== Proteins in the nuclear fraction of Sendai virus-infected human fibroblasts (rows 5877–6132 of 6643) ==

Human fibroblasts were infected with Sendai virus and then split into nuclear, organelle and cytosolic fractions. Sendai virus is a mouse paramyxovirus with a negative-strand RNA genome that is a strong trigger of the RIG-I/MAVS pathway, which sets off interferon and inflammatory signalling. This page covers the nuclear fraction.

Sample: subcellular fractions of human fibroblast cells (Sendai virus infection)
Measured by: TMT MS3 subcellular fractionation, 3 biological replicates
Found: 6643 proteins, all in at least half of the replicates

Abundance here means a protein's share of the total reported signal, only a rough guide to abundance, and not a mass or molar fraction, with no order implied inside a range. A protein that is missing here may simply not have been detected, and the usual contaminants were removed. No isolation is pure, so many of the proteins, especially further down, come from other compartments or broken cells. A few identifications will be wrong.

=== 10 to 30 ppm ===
gene	accession	name	annotated in
ACTR1B	P42025	Beta-centractin	cytoplasm and cytoskeleton
ADCY3	O60266	Adenylate cyclase type 3	cell membrane and cytoplasm
ADISSP	Q9GZN8	Adipose-secreted signaling protein	secreted
AFF3	P51826	AF4/FMR2 family member 3	nucleus
AJUBA	Q96IF1	LIM domain-containing protein ajuba	cytoplasm and cytoskeleton
ALKBH8	Q96BT7	tRNA (carboxymethyluridine(34)-5-O)-methyltransferase ALKBH8	cytoplasm and nucleus
ALMS1	Q8TCU4	Centrosome-associated protein ALMS1	cytoplasm and cytoskeleton
ALS2	Q96Q42	Alsin	
AMDHD2	Q9Y303	N-acetylglucosamine-6-phosphate deacetylase	
ANKIB1	Q9P2G1	Ankyrin repeat and IBR domain-containing protein 1	
ANKRD44	Q8N8A2	Serine/threonine-protein phosphatase 6 regulatory ankyrin repeat subunit B	
ANKRD54	Q6NXT1	Ankyrin repeat domain-containing protein 54	nucleus and cytoplasm
ANTKMT	Q9BQD7	Adenine nucleotide translocase lysine N-methyltransferase	mitochondrion
AP4B1	Q9Y6B7	AP-4 complex subunit beta-1	Golgi
ARHGAP39	Q9C0H5	Rho GTPase-activating protein 39	nucleus
ARL6IP6	Q8N6S5	ADP-ribosylation factor-like protein 6-interacting protein 6	nucleus
ARPP19	P56211	cAMP-regulated phosphoprotein 19	cytoplasm
ARSL	P51690	Arylsulfatase L	Golgi
ASB3	Q9Y575	Ankyrin repeat and SOCS box protein 3	cytoplasm
ATG101	Q9BSB4	Autophagy-related protein 101	cytoplasm and preautophagosomal structure
ATP10D	Q9P241	Phospholipid-transporting ATPase VD	cell membrane and endoplasmic reticulum
ATP6V1G1	O75348	V-type proton ATPase subunit G 1	apical cell membrane
ATXN3	P54252	Ataxin-3	nucleus and lysosome
BBC3	Q9BXH1	Bcl-2-binding component 3, isoforms 1/2	mitochondrion
BDH1	Q02338	D-beta-hydroxybutyrate dehydrogenase, mitochondrial	mitochondrion
BMPR2	Q13873	Bone morphogenetic protein receptor type-2	cell membrane
BRCA2	P51587	Breast cancer type 2 susceptibility protein	nucleus and cytoplasm
BTD	P43251	Biotinidase	secreted and extracellular space
C5orf22	Q49AR2	UPF0489 protein C5orf22	
CA12	O43570	Carbonic anhydrase 12	membrane and cell membrane
CAMKK2	Q96RR4	Calcium/calmodulin-dependent protein kinase kinase 2	nucleus and cytoplasm
CASP8	Q14790	Caspase-8	cytoplasm and nucleus
CCDC127	Q96BQ5	Coiled-coil domain-containing protein 127	
CCDC14	Q49A88	Coiled-coil domain-containing protein 14	cytoplasm and cytoskeleton
CCDC43	Q96MW1	Coiled-coil domain-containing protein 43	
CCM2	Q9BSQ5	Cerebral cavernous malformations 2 protein	cytoplasm
CDC25C	P30307	M-phase inducer phosphatase 3	nucleus
CDC34	P49427	Ubiquitin-conjugating enzyme E2 R1	cytoplasm and nucleus
CDC42SE1	Q9NRR8	CDC42 small effector protein 1	cytoplasm and cytoskeleton
CDCA7	Q9BWT1	Cell division cycle-associated protein 7	nucleus and cytoplasm
CDYL2	Q8N8U2	Chromodomain Y-like protein 2	nucleus
CFAP410	O43822	Cilia- and flagella-associated protein 410	mitochondrion and cytoplasm
CHM	P24386	Rab proteins geranylgeranyltransferase component A 1	cytoplasm and cytosol
CHST12	Q9NRB3	Carbohydrate sulfotransferase 12	Golgi
CIAO2B	Q9Y3D0	Cytosolic iron-sulfur assembly component 2B	nucleus and cytoplasm
CINP	Q9BW66	Cyclin-dependent kinase 2-interacting protein	nucleus
CLDND1	Q9NY35	Claudin domain-containing protein 1	cell junction and tight junction
CLUAP1	Q96AJ1	Clusterin-associated protein 1	cell projection and cilium
CMIP	Q8IY22	C-Maf-inducing protein	nucleus and cytoplasm
CMTR2	Q8IYT2	Cap-specific mRNA (nucleoside-2'-O-)-methyltransferase 2	nucleus and cytoplasm
COA1	Q9GZY4	Cytochrome c oxidase assembly factor 1 homolog	mitochondrion
COQ3	Q9NZJ6	Ubiquinone biosynthesis O-methyltransferase, mitochondrial	mitochondrion
COQ5	Q5HYK3	2-methoxy-6-polyprenyl-1,4-benzoquinol methylase, mitochondrial	mitochondrion
COX18	Q8N8Q8	Cytochrome c oxidase assembly protein COX18, mitochondrial	mitochondrion
COX20	Q5RI15	Cytochrome c oxidase assembly protein COX20, mitochondrial	mitochondrion
CSF1	P09603	Macrophage colony-stimulating factor 1	cell membrane and secreted
CTDSP2	O14595	Carboxy-terminal domain RNA polymerase II polypeptide A small phosphatase 2	nucleus
CYBC1	Q9BQA9	Cytochrome b-245 chaperone 1	endoplasmic reticulum
CYP4V2	Q6ZWL3	Cytochrome P450 4V2	endoplasmic reticulum
DNAH5	Q8TE73	Dynein axonemal heavy chain 5	cytoplasm and cytoskeleton
DNAJC15	Q9Y5T4	DnaJ homolog subfamily C member 15	mitochondrion
DNMT3A	Q9Y6K1	DNA (cytosine-5)-methyltransferase 3A	nucleus and chromosome
DONSON	Q9NYP3	Protein downstream neighbor of Son	nucleus
DUS1L	Q6P1R4	tRNA-dihydrouridine(16/17) synthase [NAD(P)(+)]-like	cytoplasm and nucleus
EAF1	Q96JC9	ELL-associated factor 1	nucleus and cajal body
EBAG9	O00559	Receptor-binding cancer antigen expressed on SiSo cells	Golgi
EIF2AK3	Q9NZJ5	Eukaryotic translation initiation factor 2-alpha kinase 3	endoplasmic reticulum
EIPR1	Q53HC9	EARP and GARP complex-interacting protein 1	Golgi
ELAVL4	P26378	ELAV-like protein 4	cytoplasm and perikaryon
ELF4	Q99607	ETS-related transcription factor Elf-4	nucleus and pml body
EME1	Q96AY2	Structure-specific endonuclease subunit EME1	nucleus and nucleolus
ENTPD6	O75354	Ectonucleoside triphosphate diphosphohydrolase 6	Golgi and secreted
ENTR1	Q96C92	Endosome-associated-trafficking regulator 1	cytoplasm and early endosome
ERRFI1	Q9UJM3	ERBB receptor feedback inhibitor 1	cytoplasm and cell membrane
EURL	Q9NYK6	Protein EURL homolog	
FAM3A	P98173	Protein FAM3A	secreted
FAT3	Q8TDW7	Protocadherin Fat 3	membrane
FBLN7	Q53RD9	Fibulin-7	secreted and extracellular space
FBXW11	Q9UKB1	F-box/WD repeat-containing protein 11	cytoplasm and nucleus
FHIP2B	Q86V87	FHF complex subunit HOOK-interacting protein 2B	
FKRP	Q9H9S5	Ribitol 5-phosphate transferase FKRP	Golgi and secreted
FZD2	Q14332	Frizzled-2	membrane and cell membrane
GABPB2	Q8TAK5	GA-binding protein subunit beta-2	nucleus
GCH1	P30793	GTP cyclohydrolase 1	cytoplasm and nucleus
GDE1	Q9NZC3	Glycerophosphodiester phosphodiesterase 1	cell membrane and cytoplasmic vesicle membrane
GEMIN2	O14893	Gem-associated protein 2	nucleus and gem
GFER	P55789	FAD-linked sulfhydryl oxidase ALR	mitochondrion and cytoplasm
GGA3	Q9NZ52	ADP-ribosylation factor-binding protein GGA3	Golgi and endosome membrane
GNG2	P59768	Guanine nucleotide-binding protein G(I)/G(S)/G(O) subunit gamma-2	cell membrane
GNPTAB	Q3T906	N-acetylglucosamine-1-phosphotransferase subunits alpha/beta	Golgi
GON7	Q9BXV9	EKC/KEOPS complex subunit GON7	nucleus
GPAM	Q9HCL2	Glycerol-3-phosphate acyltransferase 1, mitochondrial	mitochondrion
GPD1L	Q8N335	Glycerol-3-phosphate dehydrogenase 1-like protein	cytoplasm
GSPT2	Q8IYD1	Eukaryotic peptide chain release factor GTP-binding subunit ERF3B	cytoplasm
HERPUD1	Q15011	Homocysteine-responsive endoplasmic reticulum-resident ubiquitin-like domain member 1 protein	endoplasmic reticulum
HIKESHI	Q53FT3	Protein Hikeshi	cytoplasm and cytosol
HRH1	P35367	Histamine H1 receptor	cell membrane
HSPA1L	P34931	Heat shock 70 kDa protein 1-like	
IFITM3	Q01628	Interferon-induced transmembrane protein 3	cell membrane and late endosome membrane
IFT22	Q9H7X7	Intraflagellar transport protein 22 homolog	cell projection and cilium
IKBKE	Q14164	Inhibitor of nuclear factor kappa-B kinase subunit epsilon	cytoplasm and nucleus
IMPACT	Q9P2X3	Protein IMPACT	cytoplasm
INO80D	Q53TQ3	INO80 complex subunit D	nucleus
INPP1	P49441	Inositol polyphosphate 1-phosphatase	
INPP5B	P32019	Type II inositol 1,4,5-trisphosphate 5-phosphatase	cytoplasm and cytosol
ISCA1	Q9BUE6	Iron-sulfur cluster assembly 1 homolog, mitochondrial	mitochondrion
ITM2B	Q9Y287	Integral membrane protein 2B	Golgi and cell membrane
KAZN	Q674X7	Kazrin	cytoplasm and cytoskeleton
KBTBD2	Q8IY47	Kelch repeat and BTB domain-containing protein 2	
KBTBD4	Q9NVX7	Kelch repeat and BTB domain-containing protein 4	
KDM4A	O75164	Lysine-specific demethylase 4A	nucleus
KIAA1191	Q96A73	Putative monooxygenase p33MONOX	cytoplasm
KIFAP3	Q92845	Kinesin-associated protein 3	
KLHL11	Q9NVR0	Kelch-like protein 11	
L1RE1	Q9UN81	LINE-1 retrotransposable element ORF1 protein	nucleus and nucleolus
LATS2	Q9NRM7	Serine/threonine-protein kinase LATS2	cytoplasm and cytoskeleton
LIN7A	O14910	Protein lin-7 homolog A	cell membrane and basolateral cell membrane
LRIG2	O94898	Leucine-rich repeats and immunoglobulin-like domains protein 2	cell membrane and cytoplasm
LTBP4	Q8N2S1	Latent-transforming growth factor beta-binding protein 4	secreted and extracellular space
LZTS1	Q9Y250	Leucine zipper putative tumor suppressor 1	cytoplasm and cell membrane
MAML1	Q92585	Mastermind-like protein 1	nucleus
MANBA	O00462	Beta-mannosidase	lysosome
MAP2K4	P45985	Dual specificity mitogen-activated protein kinase kinase 4	cytoplasm and nucleus
MAP3K2	Q9Y2U5	Mitogen-activated protein kinase kinase kinase 2	cytoplasm and nucleus
MAPKBP1	O60336	Mitogen-activated protein kinase-binding protein 1	cytoplasm and nucleus
MARCHF7	Q9H992	E3 ubiquitin-protein ligase MARCHF7	cytoplasm
MARK4	Q96L34	MAP/microtubule affinity-regulating kinase 4	cytoplasm and cytoskeleton
MARVELD1	Q9BSK0	MARVEL domain-containing protein 1	cell membrane and cytoplasm
MDP1	Q86V88	Magnesium-dependent phosphatase 1	
MID2	Q9UJV3	Probable E3 ubiquitin-protein ligase MID2	cytoplasm and cytoskeleton
MIEF1	Q9NQG6	Mitochondrial dynamics protein MIEF1	mitochondrion
MUS81	Q96NY9	Structure-specific endonuclease subunit MUS81	nucleus and nucleolus
NAA38	Q9BRA0	N-alpha-acetyltransferase 38, NatC auxiliary subunit	cytoplasm and nucleus
NBEAL1	Q6ZS30	Neurobeachin-like protein 1	
NEK1	Q96PY6	Serine/threonine-protein kinase Nek1	nucleus and cytoplasm
NIT1	Q86X76	Deaminated glutathione amidase	mitochondrion and cytoplasm
NKIRAS2	Q9NYR9	NF-kappa-B inhibitor-interacting Ras-like protein 2	cytoplasm
NLGN1	Q8N2Q7	Neuroligin-1	cell membrane and postsynaptic density
NOL3	O60936	Nucleolar protein 3	nucleus and nucleolus
NRBP2	Q9NSY0	Nuclear receptor-binding protein 2	cytoplasm
OAS2	P29728	2'-5'-oligoadenylate synthase 2	cytoplasm and perinuclear region
OSBPL10	Q9BXB5	Oxysterol-binding protein-related protein 10	cytoplasm and cytoskeleton
OTULIN	Q96BN8	Ubiquitin thioesterase otulin	cytoplasm
OXSM	Q9NWU1	3-oxoacyl-[acyl-carrier-protein] synthase, mitochondrial	mitochondrion
PAAF1	Q9BRP4	Proteasomal ATPase-associated factor 1	
PANK2	Q9BZ23	Pantothenate kinase 2, mitochondrial	mitochondrion and nucleus
PARS2	Q7L3T8	Probable proline--tRNA ligase, mitochondrial	mitochondrion
PCYOX1L	Q8NBM8	Prenylcysteine oxidase 1-like	secreted
PDCD1LG2	Q9BQ51	Programmed cell death 1 ligand 2	secreted and endomembrane system
PDXP	Q96GD0	Chronophin	cytoplasm and cytosol
PECR	Q9BY49	Peroxisomal trans-2-enoyl-CoA reductase	peroxisome
PEF1	Q9UBV8	Peflin	cytoplasm and endoplasmic reticulum
PHAF1	Q9BSU1	Phagosome assembly factor 1	cytoplasm and preautophagosomal structure
PHF12	Q96QT6	PHD finger protein 12	nucleus
PHKA2	P46019	Phosphorylase b kinase regulatory subunit alpha, liver isoform	cell membrane
PIK3CB	P42338	Phosphatidylinositol 4,5-bisphosphate 3-kinase catalytic subunit beta isoform	cytoplasm and nucleus
PLEKHF1	Q96S99	Pleckstrin homology domain-containing family F member 1	nucleus and cytoplasm
PLXNA3	P51805	Plexin-A3	cell membrane
PMVK	Q15126	Phosphomevalonate kinase	cytoplasm and cytosol
POLR2M	P0CAP2	DNA-directed RNA polymerase II subunit GRINL1A	nucleus
POLR3K	Q9Y2Y1	DNA-directed RNA polymerase III subunit RPC10	nucleus
POMP	Q9Y244	Proteasome maturation protein	cytoplasm and cytosol
PPP4C	P60510	Serine/threonine-protein phosphatase 4 catalytic subunit	cytoplasm and nucleus
PRKD2	Q9BZL6	Serine/threonine-protein kinase D2	cytoplasm and cell membrane
PRKD3	O94806	Serine/threonine-protein kinase D3	cytoplasm and membrane
PRMT9	Q6P2P2	Protein arginine N-methyltransferase 9	cytoplasm
PRR14L	Q5THK1	Protein PRR14L	
PRR16	Q569H4	Protein Largen	
PSTPIP2	Q9H939	Proline-serine-threonine phosphatase-interacting protein 2	cytoplasm and membrane
PTP4A2	Q12974	Protein tyrosine phosphatase type IVA 2	cell membrane and early endosome
PYROXD1	Q8WU10	Pyridine nucleotide-disulfide oxidoreductase domain-containing protein 1	nucleus and cytoplasm
RAB27B	O00194	Ras-related protein Rab-27B	membrane and late endosome
RAB43	Q86YS6	Ras-related protein Rab-43	cytoplasmic vesicle and phagosome
RGS12	O14924	Regulator of G-protein signaling 12	nucleus and cytoplasm
RGS19	P49795	Regulator of G-protein signaling 19	membrane
RIMOC1	A6NDU8	RAB7A-interacting MON1-CCZ1 complex subunit 1	cytoplasm and cytosol
RLIM	Q9NVW2	E3 ubiquitin-protein ligase RLIM	nucleus
RPL22L1	Q6P5R6	Ribosomal protein eL22-like	
RPS6KA1	Q15418	Ribosomal protein S6 kinase alpha-1	nucleus and cytoplasm
RTL8C	A6ZKI3	Retrotransposon Gag-like protein 8C	
RTN2	O75298	Reticulon-2	endoplasmic reticulum and sarcoplasmic reticulum membrane
SC5D	O75845	Lathosterol oxidase	endoplasmic reticulum
SCAMP2	O15127	Secretory carrier-associated membrane protein 2	Golgi and recycling endosome membrane
SEMA4C	Q9C0C4	Semaphorin-4C	postsynaptic density membrane and cytoplasmic vesicle
SFN	P31947	14-3-3 protein sigma	cytoplasm and nucleus
SFR1	Q86XK3	Swi5-dependent recombination DNA repair protein 1 homolog	nucleus
SHKBP1	Q8TBC3	SH3KBP1-binding protein 1	lysosome
SHROOM1	Q2M3G4	Protein Shroom1	cytoplasm and cytoskeleton
SHROOM2	Q13796	Protein Shroom2	apical cell membrane and cell junction
SIRT2	Q8IXJ6	NAD-dependent protein deacetylase sirtuin-2	nucleus and cytoplasm
SLC15A4	Q8N697	Solute carrier family 15 member 4	lysosome and endosome membrane
SLC23A2	Q9UGH3	Solute carrier family 23 member 2	cell membrane
SLC25A46	Q96AG3	Mitochondrial outer membrane protein SLC25A46	mitochondrion
SLC2A3	P11169	Solute carrier family 2, facilitated glucose transporter member 3	cell membrane and perikaryon
SLC30A5	Q8TAD4	Proton-coupled zinc antiporter SLC30A5	Golgi and cytoplasmic vesicle
SLC35E1	Q96K37	Solute carrier family 35 member E1	membrane
SLC7A11	Q9UPY5	Cystine/glutamate transporter	cell membrane and cell projection
SLC9A6	Q92581	Sodium/hydrogen exchanger 6	endosome membrane and recycling endosome membrane
SLIT3	O75094	Slit homolog 3 protein	secreted
SNRK	Q9NRH2	SNF-related serine/threonine-protein kinase	nucleus
SNTA1	Q13424	Alpha-1-syntrophin	cell membrane and sarcolemma
SNUPN	O95149	Snurportin-1	nucleus and cytoplasm
SPG21	Q9NZD8	Maspardin	cytoplasm and cytosol
SPHK1	Q9NYA1	Sphingosine kinase 1	cytoplasm and nucleus
SPIRE1	Q08AE8	Protein spire homolog 1	cytoplasm and cytoskeleton
SPRYD3	Q8NCJ5	SPRY domain-containing protein 3	
SRR	Q9GZT4	Serine racemase	
STC2	O76061	Stanniocalcin-2	secreted
SUFU	Q9UMX1	Suppressor of fused homolog	cytoplasm and nucleus
SVEP1	Q4LDE5	Sushi, von Willebrand factor type A, EGF and pentraxin domain-containing protein 1	secreted and nucleus
TAF12	Q16514	Transcription initiation factor TFIID subunit 12	nucleus
TBC1D1	Q86TI0	TBC1 domain family member 1	nucleus
TBCEL	Q5QJ74	Tubulin-specific chaperone cofactor E-like protein	cytoplasm and cytoskeleton
THNSL1	Q8IYQ7	Threonine synthase-like 1	
TK2	O00142	Thymidine kinase 2, mitochondrial	mitochondrion
TMED1	Q13445	Transmembrane emp24 domain-containing protein 1	cell membrane and endoplasmic reticulum
TMEM259	Q4ZIN3	Membralin	endoplasmic reticulum
TNFRSF12A	Q9NP84	Tumor necrosis factor receptor superfamily member 12A	membrane
TNK2	Q07912	Activated CDC42 kinase 1	cell membrane and nucleus
TNRC6C	Q9HCJ0	Trinucleotide repeat-containing gene 6C protein	
TOM1L1	O75674	TOM1-like protein 1	Golgi and endosome membrane
TPRG1L	Q5T0D9	Tumor protein p63-regulated gene 1-like protein	cytoplasmic vesicle and secretory vesicle
TPRN	Q4KMQ1	Taperin	cell projection and stereocilium
TRAF3IP2	O43734	E3 ubiquitin ligase TRAF3IP2	
TRAPPC13	A5PLN9	Trafficking protein particle complex subunit 13	
TRIM41	Q8WV44	E3 ubiquitin-protein ligase TRIM41	cytoplasm and nucleus
TRMT10A	Q8TBZ6	tRNA methyltransferase 10 homolog A	nucleus and nucleolus
TSEN54	Q7Z6J9	tRNA-splicing endonuclease subunit Sen54	nucleus and nucleolus
TSPAN31	Q12999	Tetraspanin-31	membrane
TSPYL4	Q9UJ04	Testis-specific Y-encoded-like protein 4	
TTN	Q8WZ42	Titin	cytoplasm and nucleus
TTYH3	Q9C0H2	Protein tweety homolog 3	cell membrane
TYSND1	Q2T9J0	Peroxisomal leader peptide-processing protease	peroxisome
UBE2E1	P51965	Ubiquitin-conjugating enzyme E2 E1	nucleus
UBXN8	O00124	UBX domain-containing protein 8	endoplasmic reticulum
UCK1	Q9HA47	Uridine-cytidine kinase 1	
ULBP2	Q9BZM5	UL16-binding protein 2	cell membrane and endoplasmic reticulum
USP9Y	O00507	Ubiquitin carboxyl-terminal hydrolase 9Y	
VAMP3	Q15836	Vesicle-associated membrane protein 3	early endosome membrane and recycling endosome membrane
VPS13B	Q7Z7G8	Intermembrane lipid transfer protein VPS13B	recycling endosome membrane and cytoplasmic vesicle
VPS54	Q9P1Q0	Vacuolar protein sorting-associated protein 54	Golgi and membrane
WDR62	O43379	WD repeat-containing protein 62	nucleus and cytoplasm
WDR81	Q562E7	WD repeat-containing protein 81	early endosome membrane and late endosome membrane
WDR91	A4D1P6	WD repeat-containing protein 91	early endosome membrane and late endosome membrane
WWC3	Q9ULE0	Protein WWC3	cytoplasm and cytosol
XPA	P23025	DNA repair protein complementing XP-A cells	nucleus
YIF1B	Q5BJH7	Protein YIF1B	endoplasmic reticulum and Golgi
YIPF4	Q9BSR8	Protein YIPF4	Golgi
YRDC	Q86U90	Threonylcarbamoyl-AMP synthase	cytoplasm and mitochondrion
ZDHHC20	Q5W0Z9	Palmitoyltransferase ZDHHC20	Golgi and cell membrane
ZFAND6	Q6FIF0	AN1-type zinc finger protein 6	cytoplasm
ZFP36	P26651	mRNA decay activator protein ZFP36	nucleus and cytoplasm
ZFYVE19	Q96K21	Abscission/NoCut checkpoint regulator	cytoplasm and cytoskeleton
ZFYVE27	Q5T4F4	Protrudin	recycling endosome membrane and endoplasmic reticulum
ZNF444	Q8N0Y2	Zinc finger protein 444	nucleus
ZNG1A	Q9BRT8	Zinc-regulated GTPase metalloprotein activator 1A	nucleus